== Beta-catenin co-immunoprecipitation versus IgG control in Ikzf1/Ikzf3-knockout BCR-ABL1 mouse pre-B leukemia cells ==

BCR-ABL1-transformed mouse pre-B leukemia cells had both Ikaros (Ikzf1) and Aiolos (Ikzf3) removed by CRISPR, and beta-catenin was stabilised by Cre-mediated deletion of Ctnnb1 exon 3, which removes its degradation-signalling phosphorylation sites. In contrast to its usual role in driving MYC-dependent growth, beta-catenin accumulation is toxic to these B-lymphoid leukemia cells. Lysates were immunoprecipitated with an anti-beta-catenin antibody or an isotype-matched IgG, and co-purifying proteins were identified by spectral counting. Enrichment over IgG identifies proteins that associate with beta-catenin when these two Ikaros-family factors are lacking.

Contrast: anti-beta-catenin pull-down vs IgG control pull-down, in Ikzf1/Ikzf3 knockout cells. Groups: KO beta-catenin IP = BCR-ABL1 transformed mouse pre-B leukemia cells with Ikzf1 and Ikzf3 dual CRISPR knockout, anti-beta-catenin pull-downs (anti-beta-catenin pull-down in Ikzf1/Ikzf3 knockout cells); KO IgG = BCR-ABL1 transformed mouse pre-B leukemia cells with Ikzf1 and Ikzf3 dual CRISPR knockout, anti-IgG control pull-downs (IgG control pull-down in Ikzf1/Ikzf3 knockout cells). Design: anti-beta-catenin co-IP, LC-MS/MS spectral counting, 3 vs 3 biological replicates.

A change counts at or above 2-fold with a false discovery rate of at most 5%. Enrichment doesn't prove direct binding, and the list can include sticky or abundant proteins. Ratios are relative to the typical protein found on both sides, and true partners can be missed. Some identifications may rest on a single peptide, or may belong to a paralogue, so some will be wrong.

Of 723 proteins tested, 39 were enriched.

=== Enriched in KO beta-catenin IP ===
- Rpa1 Replication protein A 70 kDa DNA-binding subunit  38×
- Parp1 Poly [ADP-ribose] polymerase 1  15×
- Arf3/Arf4/Arf1/… ADP-ribosylation factor 3  9×
- Tmpo Lamina-associated polypeptide 2, isoforms beta/delta/epsilon/gamma  6.6×

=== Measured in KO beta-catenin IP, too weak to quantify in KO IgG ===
- Ctnnb1 Catenin beta-1  3/3 replicates
- Mndal Myeloid cell nuclear differentiation antigen-like protein  3/3 replicates
- Apc Adenomatous polyposis coli protein  3/3 replicates
- Cux1 Homeobox protein cut-like 1  3/3 replicates
- Vrk3 Serine/threonine-protein kinase VRK3  3/3 replicates
- Ctnna1 Catenin alpha-1  3/3 replicates
- Hmbox1 Homeobox-containing protein 1  3/3 replicates
- Pyhin1 Pyrin and HIN domain-containing protein 1  3/3 replicates
- Runx1 Runt-related transcription factor 1  3/3 replicates
- Lef1 Lymphoid enhancer-binding factor 1  3/3 replicates
- Rps6 Small ribosomal subunit protein eS6  3/3 replicates
- Xrcc1 DNA repair protein XRCC1  3/3 replicates
- Rpa3 Replication protein A 14 kDa subunit  3/3 replicates
- Lig3 DNA ligase 3  3/3 replicates
- Rpl3 Large ribosomal subunit protein uL3  3/3 replicates
- Fus RNA-binding protein FUS  3/3 replicates
- Axin1 Axin-1  3/3 replicates
- Ikzf1 DNA-binding protein Ikaros  3/3 replicates
- P01634 Ig kappa chain V-V region MOPC 21  3/3 replicates
- Gsk3b Glycogen synthase kinase-3 beta  3/3 replicates
- Ifi204 Interferon-activable protein 204  3/3 replicates
- Lemd2 LEM domain-containing protein 2  3/3 replicates
- Rpl28 Large ribosomal subunit protein eL28  3/3 replicates
- Trps1 Zinc finger transcription factor Trps1  3/3 replicates
- Vpreb1a/Vpreb1b Immunoglobulin iota chain  3/3 replicates
- Rpl10l/Rpl10 Large ribosomal subunit protein uL16-like  3/3 replicates
- Csnk1a1 Casein kinase I isoform alpha  3/3 replicates
- Chd4 Chromodomain-helicase-DNA-binding protein 4  3/3 replicates
- Slc25a1 Tricarboxylate transport protein, mitochondrial  3/3 replicates
- Prkdc DNA-dependent protein kinase catalytic subunit  3/3 replicates
- Cbfb Core-binding factor subunit beta  3/3 replicates
- Rpl13 Large ribosomal subunit protein eL13  3/3 replicates
- H1-5 Histone H1.5  3/3 replicates
- Banf1 Barrier-to-autointegration factor  3/3 replicates
- Macroh2a1 Core histone macro-H2A.1  3/3 replicates

Beta-catenin co-purifies with APC, GSK3β, alpha-catenin and LEF1, the destruction-complex, adherens-junction and TCF-family partners expected for this bait. Several of the most enriched rows are abundant nucleic-acid-binding proteins such as replication protein A, PARP1 and DNA-PKcs, which often bind beads nonspecifically, so they need not be direct partners. Single-hit rows from spectral counting may include false matches.